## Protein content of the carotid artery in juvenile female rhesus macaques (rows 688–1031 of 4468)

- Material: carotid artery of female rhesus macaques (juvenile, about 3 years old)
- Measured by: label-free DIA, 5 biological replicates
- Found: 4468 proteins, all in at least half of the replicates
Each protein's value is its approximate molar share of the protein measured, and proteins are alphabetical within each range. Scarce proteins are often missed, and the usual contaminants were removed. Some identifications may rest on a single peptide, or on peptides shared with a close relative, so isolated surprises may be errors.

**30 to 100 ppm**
A0A0B4J1D0; A0A0H4LDP9 (Immunglobulin light chain variable region); A0A0H4LFN4 (Immunglobulin light chain variable region); A0A1D5Q0D8; A0A1D5Q0P6; A0A1D5Q2J1; A0A1D5Q2R6 (Purine rich element binding protein A); A0A1D5Q473; A0A1D5Q490; A0A1D5Q585; A0A1D5Q5J0; A0A1D5Q9M8; A0A1D5Q9Z0; A0A1D5QAI4; A0A1D5QB27; A0A1D5QBB9; A0A1D5QBF8; A0A1D5QC08; A0A1D5QEL7; A0A1D5QEU0.
A0A1D5QHE2; A0A1D5QM64; A0A1D5QMG1; A0A1D5QNC7; A0A1D5QNP8; A0A1D5QQL7; A0A1D5QQM1; A0A1D5QSH8 (MICOS complex subunit MIC13); A0A1D5QUD4; A0A1D5QUZ8; A0A1D5QZG2; A0A1D5R0G7; A0A1D5R0K1; A0A1D5R0S2; A0A1D5R1V4; A0A1D5R3V0; A0A1D5R4Q7; A0A1D5R6V8; A0A1D5R8E2; A0A1D5R901.
A0A1D5R9A4; A0A1D5RBE4; A0A1D5RBQ9; A0A1D5RFU5; A0A1D5RG16; A0A1D5RJN2; A0A1D5RKP9; A0A1D5RL55; A0A1Z2TI00 (Immunglobulin light chain variable region); ABHD14B (Putative protein-lysine deacylase ABHD14B) [F7CU68]; ACADS (Short-chain specific acyl-CoA dehydrogenase, mitochondrial) [F6TRA8]; ACADVL (Very long-chain specific acyl-CoA dehydrogenase, mitochondrial) [F7D0Y3]; ACLY (ATP-citrate synthase) [A0A1D5QVG7]; ACO1 (Cytoplasmic aconitate hydratase) [F7HA06]; ACOT4 (palmitoyl-CoA hydrolase) [A0A1D5RFZ2]; ACSL1 (Long-chain-fatty-acid--CoA ligase) [G7MSE1]; ACTN2 (F-actin cross-linking protein) [F7GBD5]; ACTR1A (Actin related protein 1A) [F7HIJ6]; ACTR1B (Actin related protein 1B) [A0A1D5Q1K4]; ADSSL1 (Adenylosuccinate synthetase isozyme 1) [H9FPS2].
AFM (Afamin) [F7HAH7]; AHNAK2 (Protein AHNAK2) [H9FCV7]; AHRR (Programmed cell death protein 6) [H9EN72]; AK2 (Adenylate kinase 2, mitochondrial) [A0A1D5QK39]; AKAP12 (A-kinase anchor protein 12 isoform 1) [H9G276]; AKR7L (Aldo-keto reductase family 7, member A2 (aflatoxin aldehyde reductase)) [F7FSG0]; ALDH1L2 (10-formyltetrahydrofolate dehydrogenase) [F6W9P8]; ALDH6A1 (Methylmalonate-semialdehyde/malonate-semialdehyde dehydrogenase [acylating], mitochondrial) [F7E2B9]; ALDH7A1 (Alpha-aminoadipic semialdehyde dehydrogenase) [H9FV16]; ANK1 (Ankyrin-1) [F7G874]; AP2A1 (AP-2 complex subunit alpha) [H9FQK7]; AP2B1 (AP complex subunit beta) [H9FQN1]; APOA1BP (NAD(P)H-hydrate epimerase) [H9EWP4]; APOC1B (Apolipoprotein C-I, basic form) [H9FNA4]; APOC2 (Apolipoprotein C-II) [G7NMB2]; APOD (Apolipoprotein D) [F7FST1]; APOE (Apolipoprotein E) [I2CYL7]; ARHGEF7 (Rho guanine nucleotide exchange factor 7) [F7HJW1]; ARPC1A (Actin-related protein 2/3 complex subunit) [H9FNS7]; ARPC3 (Actin-related protein 2/3 complex subunit 3) [F7H998].
ATIC (Bifunctional purine biosynthesis protein ATIC) [G7N8U6]; ATL3 (Atlastin GTPase 3) [H9FSM0]; ATP2B1 (Calcium-transporting ATPase) [F7E3S4]; ATP2B4 (Calcium-transporting ATPase) [F7HU61]; ATP5E (ATP synthase F1 subunit epsilon) [Q6VEU4]; ATP5I (ATP synthase F(0) complex subunit e, mitochondrial) [H9FVS9]; C4BPA (Complement component 4 binding protein alpha) [A0A1D5Q9A4]; CACNA2D1 (Voltage-dependent calcium channel subunit alpha-2/delta-1) [H9F8U9]; CACYBP (Calcyclin-binding protein) [F7FP94]; CAV2 (Caveolin) [H9FN78]; CCDC50 (Coiled-coil domain containing 50) [F6SPZ0]; CCT2 (T-complex protein 1 subunit beta) [F7GQC0]; CCT4 (T-complex protein 1 subunit delta) [A0A1D5R5Z4]; CCT7 (T-complex protein 1 subunit eta) [F7FK98]; CD34 (CD34 molecule) [A0A1D5Q097]; CD44 (CD44 antigen) [F6ZDW3]; CD47 (Leukocyte surface antigen CD47) [F7A802]; CDC37 (Hsp90 co-chaperone Cdc37) [A0A1D5RA77]; CEPT1 (Choline/ethanolaminephosphotransferase 1) [F7HL54]; CFD (Complement factor D) [F6YBP7].
CLTA (Clathrin light chain) [F6PS94]; CMA1 (Chymase) [F6SAJ2]; COL21A1 (Collagen alpha-1(XXI) chain) [F7AXC1]; COPA (Coatomer subunit alpha) [F7EHZ7]; COX6C (Cytochrome c oxidase subunit 6C) [F7HLV2]; CPA3 (Carboxypeptidase A3) [F7GFE7]; CRIP2 (Cysteine-rich protein 2) [H9FQ52]; CRK (Adapter molecule crk) [H9FQ57]; CRMP1 (Dihydropyrimidinase-related protein 1) [F7BMS3]; CSPG4 (Chondroitin sulfate proteoglycan 4) [F7GL19]; CST3 (Cystatin-C) [O19092]; CYC1 (Cytochrome c1, heme protein, mitochondrial) [F7DMP6]; DBNL (Drebrin-like protein) [H9FTD9]; DDAH1 (Dimethylarginine dimethylaminohydrolase 1) [F7HB67]; DDB1 (DNA damage-binding protein 1) [G7ND21]; DHODH (Haptoglobin) [A0A1D5QVL7]; DHX9 (ATP-dependent RNA helicase A) [F6W5Y4]; DNAJC10 (DnaJ homolog subfamily C member 10) [A0A1D5Q0W8]; DNM1L (Dynamin-1-like protein) [F7GI57]; DNM2 (Dynamin-2) [F7FL98].
DTNA (Dystrobrevin) [A0A1D5Q0U9]; DUSP3 (Dual specificity protein phosphatase) [F7C5I2]; ECI1 (Enoyl-CoA delta isomerase 1, mitochondrial) [F6QGV0]; EFEMP2 (EGF-containing fibulin-like extracellular matrix protein 2) [F6QSF0]; EGK_01062 (Adenosylhomocysteinase) [G7MIF1]; EGK_01275 (Acyl-coenzyme A thioesterase THEM4) [G7MDL8]; EGK_01830 (Complement factor H) [G7MF07]; EGK_02217 (Laminin subunit alpha-5) [G7N495]; EGK_05658 (LIM and senescent cell antigen-like-containing domain protein) [F7HRP5]; EGK_06529 (Tripeptidyl-peptidase 1) [G7NE04]; EGK_06926 (Apolipoprotein A-IV) [G7NC44]; EGK_07364 (Stomatin) [G7NG13]; EGK_07498 (Endoplasmic reticulum resident protein 44) [G7NEX7]; EGK_09087 (Actin, cytoplasmic 1) [G7NH91]; EGK_09508 (Tubulin beta chain) [G7NK87]; EGK_09812 (Basigin) [G7NKX1]; EGK_10078 (Collagen alpha-3(V) chain) [G7NKY3]; EGK_10517 (Cytochrome c oxidase subunit 7A1, mitochondrial) [G7NMT6]; EGK_12054 (Coatomer subunit beta') [G7MJN0]; EGK_12180 (Sushi domain containing 5) [G7MK60].
EGK_13111 (Adenine phosphoribosyltransferase) [G7NQ89]; EGK_13188 (Protein KNP-I) [G7MMH7]; EGK_14307 (Protein disulfide-isomerase) [G7MN87]; EGK_14564 (Histone H2B) [G7MR41]; EGK_14818 (Ribosomal protein) [F7AMQ7]; EGK_15524 (Thrombospondin-2) [G7MR81]; EGK_16080 (Peptidyl-prolyl cis-trans isomerase) [G7MRY4]; EGK_16447 (Complement component C7) [G7MV54]; EGK_16508 (Actin, cytoplasmic 1) [G7MTS6]; EGK_16645 (Creatine kinase S-type, mitochondrial) [G7MV65]; EGK_19037 (RPE-spondin) [G7MZJ3]; EGK_19345 (Protein scribble homolog) [G7N097]; EGK_19482 (Integrin alpha-8) [G7N1N1]; EGK_19765 (small monomeric GTPase) [G7N293]; EGK_20776 (Myelin proteolipid protein) [G7NSV4]; EGK_20887 (Lysosome-associated membrane glycoprotein 2) [F6TJH8]; EGK_21453 (Ig-like domain-containing protein) [G8F172]; EIF5A (Eukaryotic translation initiation factor 5A) [A0A1D5Q0G5]; EML2 (Echinoderm microtubule-associated protein-like 2 isoform 1) [H9F9C7]; ENAH (Protein enabled homolog) [A0A1D5RDQ7].
EPB41L2 (Erythrocyte membrane protein band 4.1 like 2) [F7BWK5]; ERICH3 (Quinone oxidoreductase) [F7GRD2]; ERLIN2 (Erlin) [F6R5W0]; F13A1 (Coagulation factor XIII A chain) [F7D3L5]; F6Q944; F6S4I0; F6SHW5; F6SSZ5; F6TLR3; F6VS17; F6WHL1; F6Y7M3; F6Z4W6; F7BC73 (15-oxoprostaglandin 13-reductase); F7BSH9; F7DV12; F7E891; F7EF31; F7F1P8; F7FFN3.
F7FNK7 (40S ribosomal protein S25); F7FYX9; F7G580; F7GX08; FABP5 (Fatty acid binding protein 5) [F6YIY5]; FAHD2A (Fumarylacetoacetate hydrolase domain containing 2A) [H9FV51]; FBLL1 (Fibrillarin like 1) [F7ED78]; FH (Fumarate hydratase, mitochondrial) [F6VWV9]; FIS1 (Claudin) [F7CD22]; FKBP2 (peptidylprolyl isomerase) [A0A1D5QSN2]; FRMD4A (FERM domain containing 4A) [A0A1D5Q0R4]; G6PD (Glucose-6-phosphate 1-dehydrogenase) [F7HRU0]; GALK1 (Galactokinase) [F7DF76]; GOT1 (Aspartate aminotransferase) [H9EVG6]; GPD1L (Glycerol-3-phosphate dehydrogenase [NAD(+)]) [H9ET42]; H1-5 (H1.5 linker histone, cluster member) [G7MR94]; H2AC21 (Histone H2A) [F7HSJ5]; H9H2M7; HAGH (Hydroxyacylglutathione hydrolase, mitochondrial) [A0A1D5QTM2]; HAMP (Hepcidin antimicrobial peptide) [F6WA25].
HDHD2 (Haloacid dehalogenase-like hydrolase domain-containing protein 2) [H9EV26]; HINT1 (Histidine triad nucleotide-binding protein 1) [F6R248]; HNRNPA1 (Heteroous nuclear ribonucleoprotein A1) [F7HRD5]; HNRNPM (Heterogeneous nuclear ribonucleoprotein M) [F6ZI22]; HNRNPUL2 (Heterogeneous nuclear ribonucleoprotein U-like protein 2) [H9YV99]; HP1BP3 (Heterochromatin protein 1-binding protein 3) [F7FSW1]; HSPA12A (Heat shock 70 kDa protein 12A) [H9F9P1]; HSPA2 (Heat shock-related 70 kDa protein 2) [G7MYA4]; HSPA4 (Heat shock 70 kDa protein 4) [A0A1D5QUV8]; HSPA4L (Heat shock 70 kDa protein 4L) [H9FRE5]; HSPB8 (Heat shock protein beta-8) [F7HTN7]; HTRA1 (Serine protease HTRA1) [H9FX91]; ILF2 (Interleukin enhancer-binding factor 2) [F7HGD2]; ILF3 (Interleukin enhancer binding factor 3) [F7FLC1]; IMPA1 (Inositol-1-monophosphatase) [A0A1D5R7P5]; ISLR (Immunoglobulin superfamily containing leucine-rich repeat protein) [F7GQX1]; ITGA3 (Integrin subunit alpha 3) [F7HLW8]; ITGA9 (Integrin alpha-9) [F6T4B4]; ITIH2 (Inter-alpha-trypsin inhibitor heavy chain 2) [F7A9T8]; ITIH4 (Inter-alpha-trypsin inhibitor heavy chain 4) [A0A1D5QYD0].
ITPRIP (Inositol 1,4,5-trisphosphate receptor-interacting protein) [G7N133]; KHSRP (Far upstream element-binding protein 2) [H9FCF0]; KIF5B (Kinesin-like protein) [G7N1U0]; KNG1 (Kininogen 1) [A0A1D5RJ77]; KRAS (small monomeric GTPase) [F6SG80]; LANCL1 (Glutathione S-transferase LANCL1) [A0A1D5QU99]; LAP3 (Cytosol aminopeptidase) [F6TQJ2]; LGALS3 (Galectin) [F7ETJ8]; LIMS2 (LIM and senescent cell antigen-like-containing domain protein) [F6X2X1]; LOC100424162 (IF rod domain-containing protein) [F7ALR1]; LOC100425930 (Tryptase delta 1) [F7DRM2]; LOC694289 (Guanine nucleotide-binding protein G(s) subunit alpha) [F6PUU7]; LOXL1 (protein-lysine 6-oxidase) [F6Q5T0]; LTA4H (Leukotriene A(4) hydrolase) [I0FLC3]; LTBP1 (Latent transforming growth factor beta binding protein 1) [A0A1D5Q1V8]; LYPLA1 (Acyl-protein thioesterase 1) [A0A1D5Q5J5]; MAOA (Amine oxidase) [F7D3I3]; MAP2 (Microtubule-associated protein) [I2CTK4]; MAPK3 (Mitogen-activated protein kinase) [H9F856]; MBLAC2 (Acyl-coenzyme A thioesterase MBLAC2) [H9YVK9].
MRPL20 (Large ribosomal subunit protein bL20m) [F7EZM8]; MTMR4 (phosphatidylinositol-3,5-bisphosphate 3-phosphatase) [A0A1D5Q4Z5]; MTPN (Myotrophin) [F7H568]; MYO5A (Unconventional myosin-Va) [A0A1D5QUI0]; NAGK (N-acetyl-D-glucosamine kinase) [F6WHT9]; NAPA (Alpha-soluble NSF attachment protein) [F6Z997]; NDST1 (N-deacetylase and N-sulfotransferase 1) [F6PL92]; NDUFA2 (NADH dehydrogenase [ubiquinone] 1 alpha subcomplex subunit 2) [H9EV74]; NDUFA4 (Cytochrome c oxidase subunit NDUFA4) [G7MLT0]; NDUFB10 (NADH dehydrogenase [ubiquinone] 1 beta subcomplex subunit 10) [H9FUT7]; NDUFV2 (NADH dehydrogenase [ubiquinone] flavoprotein 2, mitochondrial) [F7HLZ3]; NPNT (Nephronectin) [A0A1D5Q1N7]; NPTN (Neuroplastin) [F6YT38]; NQO1 (NAD(P)H dehydrogenase [quinone] 1) [A0A1D5QSF4]; NSFL1C (NSFL1 cofactor p47) [F6XMH7]; NUTF2 (Nuclear transport factor 2) [H9EQR2]; OXCT1 (Succinyl-CoA:3-ketoacid-coenzyme A transferase) [F7GQS5]; P2RX1 (P2X purinoceptor) [F7HDR7]; PACSIN2 (ADP ribosylation factor GTPase activating protein 3) [G7N443]; PAFAH1B1 (Platelet-activating factor acetylhydrolase IB subunit alpha) [F7AE78].
PAWR (Pro-apoptotic WT1 regulator) [F6WI71]; PCYOX1 (Prenylcysteine oxidase 1) [F7HQU2]; PDCD5 (Programmed cell death protein 5) [F6S8R2]; PEPD (Xaa-Pro dipeptidase) [G7NLG9]; PFN2 (Profilin) [H9ENP0]; PGD (6-phosphogluconate dehydrogenase, decarboxylating) [F7GIV7]; PGRMC2 (Membrane-associated progesterone receptor component 2) [H9F5N4]; PLCD1 (Phosphoinositide phospholipase C) [F6SRP9]; PODN (Podocan) [F6SJS8]; PPA1 (Inorganic pyrophosphatase) [H9EP38]; PPA2 (Inorganic pyrophosphatase) [F6PNA5]; PPIF (Peptidyl-prolyl cis-trans isomerase) [F7EJE1]; PPP1R14A (Protein phosphatase 1 regulatory subunit 14) [F6XFX8]; PRKAR1A (cAMP-dependent protein kinase type I-alpha regulatory subunit) [F6WM87]; PRKCSH (Glucosidase 2 subunit beta) [F7C6C6]; PSMA1 (Proteasome subunit alpha type) [F6XNK5]; PSMA4 (Proteasome subunit alpha type) [A0A1D5QLV9]; PTPN4 (Tyrosine-protein phosphatase non-receptor type) [F6WK37]; PXDNL (Peroxidasin like) [F7H286]; RAD23B (UV excision repair protein RAD23) [H9YX93].
RALY (RALY heteroous nuclear ribonucleoprotein) [F7EG42]; RBP4 (Retinol-binding protein 4) [A0A1D5R0Y2]; RHOC (Rho-related GTP-binding protein RhoC) [H9FMN7]; RNASE4 (Ribonuclease 4) [F7FYP1]; RPL13 (60S ribosomal protein L13) [F7ES75]; RPL23 (Large ribosomal subunit protein uL14) [A0A1D5R3G7]; RPL26L1 (60S ribosomal protein L26-like 1) [F6V6Z8]; RPL27 (60S ribosomal protein L27) [F7GZ82]; RPL3 (60S ribosomal protein L3) [F6R318]; RPL30 (Large ribosomal subunit protein eL30) [F7GQT7]; RPL7A (60S ribosomal protein L7a) [F6ZCN6]; RPL8 (Large ribosomal subunit protein uL2) [G7N0D2]; RPS19 (Small ribosomal subunit protein eS19) [F6YVX1]; RPS8 (40S ribosomal protein S8) [F7DV33]; RTN3 (Reticulon) [H9Z0L1]; SAA4 (Serum amyloid A protein) [F6V9Q5]; SAR1B (small monomeric GTPase) [F7GU48]; SARS1 (Serine--tRNA ligase, cytoplasmic) [H9FY84]; SCRN1 (Secernin-1 isoform a) [H9EW42]; SDHA (Succinate dehydrogenase [ubiquinone] flavoprotein subunit, mitochondrial) [H9ETF9].
SDHB (Succinate dehydrogenase [ubiquinone] iron-sulfur subunit, mitochondrial) [A0A1D5QLV3]; SEC23A (Protein transport protein SEC23) [A0A1D5QES3]; SEC31A (Protein transport protein Sec31A) [F6TGH7]; SERPINB1 (Leukocyte elastase inhibitor) [A0A1D5RIS2]; SERPINB6 (Serpin B6) [A0A1D5QMN6]; SERPINB9 (Serpin B9) [F7HA35]; SGCE (Epsilon-sarcoglycan) [A0A1D5QIX0]; SHISA4 (Shisa family member 4) [F6TZ63]; SLC25A24 (Mitochondrial adenyl nucleotide antiporter SLC25A24) [F7H259]; SND1 (Staphylococcal nuclease domain-containing protein) [G7MMA3]; SNX1 (Sorting nexin-1) [F6QIL5]; SNX18 (Sorting nexin 18) [F7BS38]; SNX3 (Sorting nexin-3) [F6W8H1]; SPARC (SPARC) [G7MVP0]; SPON1 (Spondin-1) [H9EU02]; SPR (Sepiapterin reductase) [F6YUE9]; STK11 (ATP synthase F(1) complex subunit delta, mitochondrial) [F7ERL9]; STX7 (Syntaxin-7) [F7ATP9]; SYNC (Syncoilin, intermediate filament protein) [A0A1D5Q2X3]; TAGLN3 (Transgelin) [G7MK53].
TBCK (TBC1 domain containing kinase) [A0A1D5Q5Q1]; TCEAL5 (Transcription elongation factor A protein-like 5) [H9FQJ3]; TES (Testin) [F7ERF2]; TMOD1 (Tropomodulin-1) [A0A1D5RHC4]; TMPO (Thymopoietin) [F7HAV4]; TPD52L2 (TPD52 like 2) [A0A1D5Q3P0]; TPT1 (Translationally-controlled tumor protein) [A0A1D5R125]; TRIM72 (RNA-binding protein FUS) [F6T5U5]; TRIP6 (Thyroid hormone receptor interactor 6) [F7HPJ8]; TSPAN14 (Tetraspanin) [G7N219]; TTC7B (Tetratricopeptide repeat protein 7B) [F6YUK1]; TUBA1B (Tubulin alpha chain) [F6X061]; TWF1 (Twinfilin-1) [A0A1D5QYB1]; TXNDC17 (Thioredoxin domain-containing protein 17) [A0A1D5RCZ3]; UBE2K (Ubiquitin-conjugating enzyme E2 K) [F6UEX6]; UQCRQ (Cytochrome b-c1 complex subunit 8) [F6RLW7]; USP14 (Ubiquitin carboxyl-terminal hydrolase) [A0A1D5QG07]; VAMP3 (Vesicle associated membrane protein 3) [F6YMH2]; VAPA (Vesicle-associated membrane protein-associated protein A) [H9EQZ5]; VPS26A (VPS26, retromer complex component A) [H9EPD6].
VPS35 (Vacuolar protein sorting-associated protein 35) [A0A1D5QC07]; VPS4A (Beta-2-syntrophin) [F6TV85]; VWA5A (von Willebrand factor A domain-containing protein 5A) [G7NCN9]; WASF2 (Wiskott-Aldrich syndrome protein family member) [F7E520].